## Metabolites in serum of mice infected with Pseudomonas aeruginosa without burn injury

Mice without burn injury were infected with Pseudomonas aeruginosa. This Gram-negative opportunistic pathogen is a common cause of burn wound infection and sepsis. Serum was taken from the heart and analysed by gas chromatography–time-of-flight mass spectrometry after derivatization of small polar metabolites.

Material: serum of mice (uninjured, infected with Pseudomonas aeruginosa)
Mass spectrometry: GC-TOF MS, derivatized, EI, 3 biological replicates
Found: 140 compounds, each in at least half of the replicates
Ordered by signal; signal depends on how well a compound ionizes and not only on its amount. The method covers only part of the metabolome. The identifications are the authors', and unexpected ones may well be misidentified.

Lactic acid
Alanine
Urea
Stearic acid
Glycerol
Leucine
Lysine
Valine
Ornithine
Pyroglutamic acid
Glucose
Glutamine
Tryptophan
Cholesterol
Citric acid
Palmitic acid
Tyrosine
Isoleucine
Phosphate
Glycine
Serine
Mannose
Threonine
Glycerol 3-phosphate
Arachidonic acid
myo-Inositol
Phenylalanine
Ethanolamine
Pelargonic acid
Methionine
beta-Alanine
Pentobarbital
Linoleic acid
3-Hydroxybutyric acid
Histidine
Itaconic acid
5-Methoxytryptamine
Oleic acid
Aspartic acid
Glutamic acid
Citraconic acid
Glyceric acid
Xylose
Pseudouridine
2-Hydroxybutyric acid
Allantoic acid
Creatinine
Benzoic acid
Heptadecanoic acid
Hydroxycarbamic acid
Sorbitol
3-Aminoisobutyric acid
Taurine
Citrulline
Pyruvic acid
2,3-Butanediol
Tagatose
Ribose
MG 18:1
trans-4-Hydroxyproline
Hippuric acid
Mannitol
Uric acid
Asparagine
Indole-3-lactic acid
Lauric acid
Nonadecanoic acid
Threonic acid
Indole-3-propionic acid
Fructose
4-Hydroxybutyric acid
Methionine sulfoxide
Fucose
Isobutene glycol
Malic acid
alpha-Tocopherol
Glycolic acid
Arachidic acid
Succinic acid
Aminomalonic acid
Myristic acid
Arabitol
Lyxitol
Isocitric acid
beta-Sitosterol
3-Aminoglutaric acid
Indole-3-acetic acid
Isothreonic acid
Lactamide
Lyxose
Uracil
Palmitoleic acid
Xylitol
Hexuronic acid
Lactulose
Caprolactam
Capric acid
Oxalic acid
Glycerol 3-galactoside
Phosphoenolpyruvic acid
N-Acetylhexosamine
Hexitol
Thymidine
2-Deoxytetronic acid
2-Oxoglutaric acid
Aconitic acid
Ribitol
Cysteine
Glycerol 2-phosphate
Octadecanol
Uridine
Ribonic acid
Thymine
Trehalose
Citramalic acid
Homoserine
Dodecanol
4-Methylbenzenesulfonamide
Orotic acid
Lactose
p-Tolyl glucuronide
Threitol
3-Ureidopropionic acid
3,6-Anhydrogalactose
Hexose 6-phosphate
Gluconic acid
2-Hydroxyglutaric acid
2-Aminoadipic acid
Fumaric acid
Pantothenic acid
Gondoic acid
N-Acetylmannosamine
Raffinose
Sucrose
3-Phosphoglyceric acid
Glutaric acid
Fructose 6-phosphate
Glucose 6-phosphate
Pinitol
Quinic acid

The most abundant compounds are familiar serum constituents: lactic acid, alanine, urea, stearic acid and amino acids such as leucine, lysine and valine. Because the serum was prepared by clotting blood for hours at room temperature, levels of glucose and lactate may partly reflect metabolism by blood cells after collection.